PBANKA_1349100, MSP7-like protein in Plasmodium berghei

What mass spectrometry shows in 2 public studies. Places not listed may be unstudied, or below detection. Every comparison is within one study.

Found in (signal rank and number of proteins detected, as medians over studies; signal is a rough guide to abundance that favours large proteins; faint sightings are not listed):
* schizonts: #17 of 1800 (1 study)
* zygotes: #550 of 1200 (1 study)

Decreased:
* gexp15 knockout vs parental wild type — saponin-treated schizonts purified from infected mice, Plasmodium berghei ANKA — 1.8-fold (n=4)